# CHGA (Chromogranin-A), Homo sapiens

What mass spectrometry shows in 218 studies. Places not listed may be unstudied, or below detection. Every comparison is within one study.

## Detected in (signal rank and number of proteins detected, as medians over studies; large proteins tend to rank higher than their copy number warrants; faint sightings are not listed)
- stem cell-derived islets  #1 of 4700 (1 study)
- pancreatic β-like cell spheroids  #1 of 2400 (1 study)
- pheochromocytoma cells  #5 of 3600 (1 study)
- paraganglioma  #6 of 3500 (1 study)
- pancreatic islets  #12 of 3600 (3 studies, 5 to 32)
- adrenal medulla  #10 of 2400 (1 study)
- duodenal organoid cells  #1 of 23 (1 study)
- K cells  #1 of 23 (1 study)
- ileal organoid cells  #1 of 22 (1 study)
- jejunum  #12 of 160 (1 study)
- pancreatic neuroendocrine neoplasm  #84 of 7000 (1 study)
- cerebrospinal fluid  #52 of 720 (33 studies, middle half 34 to 70)
- PeTa cells  #120 of 3700 (1 study)
- WaGa cells (Homo sapiens with Merkel cell polyomavirus)  #150 of 4200 (1 study)
- adrenal gland  #230 of 6300 (3 studies, 64 to 2200)
- intestinal organoids  #120 of 1200 (2 studies, 1 to 230)
- intestine  #170 of 2400 (2 studies, 78 to 250)
- TT cells  #320 of 8100 (1 study)
- ileum  #240 of 3500 (1 study)
- colon mucosa  #260 of 3700 (4 studies, 140 to 470)
- vitreous humor  #160 of 600 (4 studies, 110 to 210)
- NBL-S cells  #410 of 3900 (1 study)
- Merkel cell carcinoma xenograft tumor (Homo sapiens with Mus musculus)  #700 of 11000 (1 study)
- aqueous humor  #220 of 740 (6 studies, 150 to 340)
- urine  #320 of 1300 (8 studies, middle half 220 to 490)
- ileal surface epithelium  #290 of 1100 (1 study)
- transplanted colon organoids  #780 of 6700 (1 study)
- SK-N-BE(2)-C cells  #700 of 4700 (1 study)
- NB1 cells  #960 of 8300 (2 studies, 400 to 1500)
- BE(2)-C cells  #860 of 5400 (2 studies, 270 to 1500)
- colon  #700 of 3500 (8 studies, middle half 420 to 800)
- jejunal mucosa  #950 of 6400 (1 study)
- premotor cortex  #730 of 3700 (1 study)
- duodenum  #440 of 1300 (2 studies, 440 to 450)
- esophagus  #880 of 4700 (2 studies, 630 to 1100)
- choroid plexus organoids  #1000 of 6300 (1 study)
- MKL-1 cells (Homo sapiens with Merkel cell polyomavirus)  #810 of 3900 (1 study)
- COR-L24 cells  #1200 of 8500 (1 study)
- blood serum  #310 of 520 (3 studies, 290 to 350)
- uterine fluid  #670 of 2400 (1 study)
- jejunal enterocytes  #1100 of 6200 (1 study)
- germinal vesicle oocytes  #1100 of 6000 (1 study)
- colon organoids  #1300 of 7500 (1 study)
- blood plasma  #360 of 590 (3 studies, 51 to 530)
- SK-N-SH cells  #860 of 3300 (1 study)
- colorectal tumor  #1400 of 8000 (2 studies, 750 to 2000)
- ascending colon  #740 of 2300 (1 study)
- pancreatic tumor  #1500 of 8200 (2 studies, 1300 to 1600)
- SH-SY5Y cells  #1400 of 7100 (14 studies, middle half 730 to 1600)
- SK-N-BE(2) cells  #1400 of 6600 (2 studies, 1300 to 1500)
- parietal cortex  #1000 of 3700 (1 study)
- pancreatic stroma  #1300 of 5300 (1 study)
- colon goblet cells  #1500 of 6800 (1 study)
- occipital cortex  #1100 of 3800 (1 study)
- craniopharyngioma  #1300 of 5300 (1 study)
- pancreas  #1500 of 6200 (3 studies, 1200 to 4200)
- white matter  #1600 of 6900 (1 study)
- KCNR cells  #1900 of 8700 (1 study)
- SK-N-BE(2) cells (Homo sapiens with Human alphaherpesvirus 3)  #1500 of 5600 (1 study)
- SK-N-SH cells (Homo sapiens with West Nile virus)  #1200 of 3200 (1 study)
- SK-N-SH cells (Homo sapiens with Japanese encephalitis virus)  #1200 of 3200 (1 study)
- motor cortex  #1200 of 3000 (1 study)
- MAST109 cells  #2100 of 8700 (1 study)
- terminal ileum  #900 of 1500 (1 study)
- VCaP cells  #1900 of 7100 (1 study)
- pancreatic duct-like organoids  #1500 of 4200 (1 study)
- amniotic fluid  #990 of 1800 (1 study)
- proximal colon  #1000 of 1600 (1 study)
- temporal lobe  #1700 of 3800 (1 study)
- dorsolateral prefrontal cortex  #1500 of 2800 (1 study)
- frontal cortex  #1700 of 3900 (4 studies, 1500 to 3100)
- colorectal cancer organoids  #2200 of 6200 (1 study)
- NCI-H660 cells  #2800 of 9500 (1 study)
- cerebral cortex  #2200 of 5500 (4 studies, 1600 to 3200)
- Mast97 cells  #2800 of 8700 (1 study)
- induced neurons  #2500 of 7000 (4 studies, 480 to 3600)
- prefrontal cortex  #2200 of 5100 (2 studies, 880 to 3500)
- medulloblastoma  #2800 of 7700 (2 studies, 2500 to 3000)
- rectal cancer  #2000 of 4000 (1 study)
- iPSC-derived neural cells  #2900 of 8300 (1 study)
- glioblastoma tumor  #1800 of 3100 (1 study)
- medulloblastoma tumor  #3000 of 8300 (1 study)
- tumor  #2900 of 6200 (1 study)
- exocrine pancreas parenchyma  #2800 of 5900 (1 study)
- exocrine pancreas  #3100 of 6700 (1 study)
- brain  #2400 of 3800 (3 studies, 1500 to 3000)
- 2-cell embryo  #3100 of 6100 (1 study)
- hippocampus  #2900 of 4700 (2 studies, 2200 to 3500)
- metastatic pancreatic ductal adenocarcinoma tumor  #3600 of 7000 (1 study)
- entorhinal cortex  #3000 of 4800 (1 study)
- blastocyst  #3400 of 5800 (1 study)
- perirhinal cortex  #3100 of 4900 (1 study)
- lentoid bodies  #4300 of 8700 (1 study)
- CA1 region of hippocampus  #3500 of 5300 (1 study)
- iPSC-derived neurons  #4000 of 6900 (3 studies, 570 to 4100)
- substantia nigra  #3500 of 5200 (1 study)
- induced pluripotent stem cells  #4600 of 8000 (4 studies, 3000 to 5900)
- iPSC-derived dopaminergic neurons  #4900 of 8800 (1 study)
- iPSC-derived neuronal cells  #4900 of 7600 (1 study)
- hippocampal graft (Homo sapiens with Mus musculus)  #5200 of 7600 (1 study)
- ovarian tumor  #6200 of 8900 (1 study)

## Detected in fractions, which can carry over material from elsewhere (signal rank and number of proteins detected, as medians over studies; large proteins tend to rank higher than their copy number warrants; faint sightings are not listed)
- tumoroids, culture medium  #1 of 760 (1 study)
- NB-19 cells, culture medium  #1 of 750 (1 study)
- Kelly cells, culture medium  #1 of 690 (1 study)
- neuroblastoma tumoroids, culture medium  #10 of 1200 (1 study)
- NCI-H2081 cells, culture medium  #12 of 1400 (1 study)
- NBL-S cells, plasma membrane  #44 of 4800 (1 study)
- pancreatic cancer cells, culture medium  #27 of 1300 (1 study)
- pancreatic cancer stem cells, culture medium  #37 of 1400 (1 study)
- NB-EBC1 cells, plasma membrane  #76 of 5000 (1 study)
- neuroblastoma xenograft, plasma membrane  #74 of 4300 (1 study)
- cerebrospinal fluid, depleted of abundant proteins  #43 of 730 (4 studies, 20 to 110)
- SK-N-BE(2)-C cells, plasma membrane  #130 of 4900 (1 study)
- Man-13 embryonic stem cells, culture medium  #100 of 2300 (1 study)
- HCC4018 cells, culture medium  #100 of 1500 (1 study)
- Kelly cells, plasma membrane  #160 of 3400 (1 study)
- cerebrospinal fluid, bead-enriched fraction  #88 of 880 (1 study)
- N/TERT keratinocytes, culture medium  #95 of 740 (1 study)
- cerebrospinal fluid, extracellular vesicles  #130 of 1300 (1 study)
- induced pluripotent stem cells, culture medium  #180 of 1600 (1 study)
- amniotic fluid, depleted of abundant proteins (Homo sapiens with Human cytomegalovirus)  #200 of 960 (1 study)
- blood plasma, depleted of abundant proteins  #210 of 1000 (5 studies, 160 to 610)
- hippocampus, lysis buffer extract  #530 of 4300 (1 study)
- blood plasma, extracellular vesicles  #420 of 1700 (2 studies, 140 to 700)
- HBEC34-KT cells, culture medium  #740 of 5000 (1 study)
- HEK293 cells, culture medium  #590 of 2500 (1 study)
- NGP cells, plasma membrane  #1100 of 5500 (1 study)
- hippocampus, RIPA buffer extract  #1100 of 4200 (1 study)

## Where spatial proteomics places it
- nucleus (UniProt gives secreted and cytoplasmic vesicle)  NCI-H727 cells

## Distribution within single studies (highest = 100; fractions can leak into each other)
- TT cells 100, COR-L24 cells 27
- fractions of MDA-MB-231 cells: large extracellular vesicles 100, small extracellular vesicles 2, motile vesicles 1

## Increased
- c9+FTLD-TDP vs healthy control [brain tissue from human donors]: 2.1x (n=10)
- 14 days of differentiation (PBS) vs undifferentiated [human neural stem cells differentiated in culture for 14 days vs human neural stem cells in culture]: quantified only in PBS (n=3)
- Alzheimer's disease (Braak 4-6) vs non-demented controls (Braak 0-3) [frontal cortex tissue homogenates from human donors]: 1.5x (n=30)
- C9ORF72 frontotemporal dementia vs control [synaptosomes from postmortem human frontal cortex]: 2.4x (n=10)
- differentiation time point 10 vs time point 1 [human iPSC-derived NGN2-induced glutamatergic neurons]: 16x (n=2)
- day 10 vs day 0 of neuronal differentiation [H9 human embryonic stem cells differentiating into induced neurons by NGN2 induction]: 1.3x (n=2)
- 9 days of differentiation vs undifferentiated iPSCs [human iPSC-derived NGN2-induced glial-free excitatory neurons (igNeurons) differentiated from iPSCs]: quantified only in Day 9 (n=3)
- day 40 neurons vs undifferentiated iPSCs [human iPSC-derived NGN2-induced glial-free excitatory neurons (igNeurons) differentiated from iPSCs]: quantified only in Day 40 (n=3)
- day 7 of neuronal induction vs undifferentiated iPSCs [human iPSC-derived cells carrying doxycycline-inducible NGN2, cultured feeder-free]: 33x (n=3)
- day 14 of neuronal induction vs undifferentiated iPSCs [human iPSC-derived cells carrying doxycycline-inducible NGN2, cultured feeder-free]: 37x (n=3)
- iPSC 201B7 vs parental dermal fibroblasts [human induced pluripotent stem cells 201B7 vs human dermal fibroblasts HDF1388 in culture]: quantified only in iPSC (n=3)
- day 5 vs day 0 of doxycycline-induced NGN3 differentiation [human NGN3-inducible iPSC-derived neurons (NGN3m line) differentiated in culture]: quantified only in Day 5 (n=3)
- day 5 vs day 3 of doxycycline-induced NGN3 differentiation [human NGN3-inducible iPSC-derived neurons (NGN3m line) differentiated in culture]: quantified only in Day 5 (n=3)
- day 15 of differentiation vs day 0, wild type [human LUHMES cells differentiated towards neurons in culture]: quantified only in WT day 15 (n=3)
- large cell neuroendocrine carcinoma vs adenocarcinoma [early-stage non-small cell lung cancer tumours]: 2.1x (n=10)
- human plasma-like medium vs conventional DMEM, both in 2D culture [human MCF-7 breast cancer cells]: 4.2x (n=4)
- ALKAL2 with lorlatinib vs ALKAL2 alone, 24 h [human NB1 neuroblastoma cells]: 1.5x (n=2)
- signet ring carcinoma cells vs non-cancerous epithelial cells [laser-microdissected cells from formalin-fixed prostate tissue of a patient with signet ring cell carcinoma]: 19x (n=3)
- differentiated vs undifferentiated, wild type [human SH-SY5Y neuroblastoma cells]: 2.7x (n=3)
- retinoic acid in 3% FBS for 6 days vs undifferentiated [human SH-SY5Y neuroblastoma cells]: 3.2x (n=3)
- day 60 vs day 40 [intact dorsal forebrain-enriched telencephalic organoids grown from human H9 embryonic stem cells]: 1.6x (n=3)
- CKD stage 5 vs healthy controls [urine of adult people]: 3.2x (n=6)
- CKD stage 5 vs CKD stage 1 [urine of adult people]: 13x (n=9)
- recipients 4 weeks after transplantation vs donors before transplantation [urine of people in living kidney transplantation]: 1.9x (n=23)
- osteoblastic vs osteolytic prostate cancer bone metastasis [decalcified lumbar vertebral cancellous bone from human cadavers]: 2.5x (n=14)
- TA shRNA knockdown vs no knockdown, both with doxycycline for 9 days [human WaGa Merkel cell carcinoma cells]: 2.4x (n=3)
- TA shRNA knockdown vs wild type (10 days) [human WaGa Merkel cell carcinoma cells]: 2x (n=3)

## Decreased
- 2-cell embryo vs germinal vesicle oocyte [human oocytes and preimplantation embryos from clinically discarded material]: 10x (n=2)
- bleomycin (60 ug/mL, 72 h) vs DMSO control [human A549 lung adenocarcinoma cells]: 1.5x (n=5)
- adrenocortical tumour vs normal adrenal tissue [adrenal gland tissue from children]: 6.5x (n=32)
- about 31-33 weeks vs about 20 weeks of gestation [albumin-depleted amniotic fluid from pregnant women]: 2.1x (n=7)
- about 31-33 weeks vs about 26 weeks of gestation [albumin-depleted amniotic fluid from pregnant women]: 2.5x (n=7)
- ulcerative colitis affected area vs control [ascending colon biopsies from pediatric patients]: 4.5x (n=30)
- ulcerative colitis affected area vs non-affected area [ascending colon biopsies from pediatric patients]: 6.1x (n=9)
- subarachnoid hemorrhage vs control [cerebrospinal fluid from human patients]: 2.3x (n=4)
- colon tumour vs non-tumour mucosa [extracellular vesicles isolated from the interstitium of human colon tissue]: 12x (n=10)
- primary colorectal cancer tumour vs normal colon tissue [formalin-fixed paraffin-embedded tissue from colorectal cancer patients]: 12x (n=16)
- primary colorectal carcinoma vs normal adjacent mucosa [colon tissue of patients with metastatic colorectal cancer]: 26x (n=4)
- colorectal cancer tumor vs adjacent normal tissue [colon tissue from colorectal cancer patients]: 17x (n=45)
- inflamed Crohn's disease vs non-IBD control [colon mucosa from surgical resections of humans]: 2.7x (n=8)
- differentiated cells vs stem cells [differentiated epithelial cells of human colon organoids grown in vitro vs stem cells of human colon organoids grown in vitro]: 1.9x (n=3)
- colorectal adenocarcinoma vs matched benign colonic mucosa [colorectal adenocarcinoma tissue of colorectal cancer patients vs colonic mucosa of colorectal cancer patients]: 4.1x (n=15)
- Barrett's esophagus vs normal esophagus [esophageal biopsies from humans]: 6.1x (n=5)
- day 1 vs day 0 of neuronal differentiation [H9 human embryonic stem cells differentiating into induced neurons by NGN2 induction]: 4.1x (n=2)
- day 2 vs day 0 of neuronal differentiation [H9 human embryonic stem cells differentiating into induced neurons by NGN2 induction]: 12x (n=2)
- day 4 vs day 0 of neuronal differentiation [H9 human embryonic stem cells differentiating into induced neurons by NGN2 induction]: 7.2x (n=2)
- day 6 vs day 0 of neuronal differentiation [H9 human embryonic stem cells differentiating into induced neurons by NGN2 induction]: 2.1x (n=2)
- day 21 vs day 15 of differentiation [human iPSC-derived NGN2-induced glial-free excitatory neurons (igNeurons) differentiated from iPSCs]: 1.8x (n=3)
- day 3 of neuronal differentiation vs undifferentiated iPSCs [human KOLF2.1J iPSCs differentiated into neurons in culture]: 5.5x (n=5)
- day 28 of neuronal differentiation vs undifferentiated iPSCs [human KOLF2.1J iPSCs differentiated into neurons in culture]: 1.8x (n=5)
- liver metastasis vs normal adjacent colon mucosa [liver tissue of patients with metastatic colorectal cancer vs colon tissue of patients with metastatic colorectal cancer]: 38x (n=4)
- E6 medium (no FGF2 or TGFβ, 48 h) vs E8 medium [conditioned culture medium of human Man-13 embryonic stem cells]: 5.1x (n=4)
- FGF2 (24 h) vs control [human MCF-7 breast cancer cells]: 1.8x (n=3)
- FGF4 (24 h) vs control [human MCF-7 breast cancer cells]: 2.1x (n=3)
- ALKAL2 (24 h) vs untreated [human NB1 neuroblastoma cells]: 1.8x (n=2)
- retinoic acid (7 days) vs vehicle [human SH-SY5Y neuroblastoma cells]: 2x (n=3)
- 4 days vs 0 min of differentiation [human pluripotent stem cells differentiating into cerebral organoids]: 1.5x (n=4)
- 1 nM R1881 for 28 h vs DMSO [human VCaP prostate cancer cells after 2 days in hormone-deprived medium]: 1.7x (n=3)

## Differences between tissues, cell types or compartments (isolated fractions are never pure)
- extracellular vesicles vs input CSF [Homo sapiens cerebrospinal fluid]: 12x lower (n=2, technical repeats)
- TPH1-Venus positive enterochromaffin cells vs TPH1-Venus negative cells [FACS-sorted cells from human duodenal organoids]: 47x higher (n=5)
- Venus-positive (proglucagon-expressing) cells vs Venus-negative cells [FACS-sorted cells from human ileal organoids with a Venus reporter in the proglucagon gene]: 2.7x higher (n=3)
- islets vs exocrine tissue, non-pregnant [Homo sapiens]: 57x higher (n=6)

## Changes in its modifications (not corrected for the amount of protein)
- S142 phosphorylation (P10645): GLP-1 (100 nM) vs buffer with 10 mM glucose [human pancreatic islets from an organ donor]: 1.8x higher (n=4)
- S322 phosphorylation (P10645): 1 day vs 0 min of differentiation [human pluripotent stem cells differentiating into cerebral organoids]: 1.6x lower (n=4)
- S322 phosphorylation (P10645): 4 days vs 0 min of differentiation [human pluripotent stem cells differentiating into cerebral organoids]: 1.8x lower (n=4)
- S333 phosphorylation (P10645): 1 day vs 0 min of differentiation [human pluripotent stem cells differentiating into cerebral organoids]: 2x lower (n=4)
- S333 phosphorylation (P10645): 4 days vs 0 min of differentiation [human pluripotent stem cells differentiating into cerebral organoids]: 3.4x lower (n=4)
- S333 phosphorylation (P10645): 8 days vs 0 min of differentiation [human pluripotent stem cells differentiating into cerebral organoids]: 2.8x lower (n=4)